## Protein kinase domain-containing protein (CAMK1), Cavia porcellus

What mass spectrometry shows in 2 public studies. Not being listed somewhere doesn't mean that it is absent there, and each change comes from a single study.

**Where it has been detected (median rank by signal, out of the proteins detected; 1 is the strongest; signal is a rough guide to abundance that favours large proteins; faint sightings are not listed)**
choroid; rank 2300 of 6700 (1 study)
sclera; rank 2600 of 6100 (1 study)

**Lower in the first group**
left ventricle free wall of guinea pig hearts; aortic constriction plus isoproterenol heart failure vs sham control: 1.6× (n=4)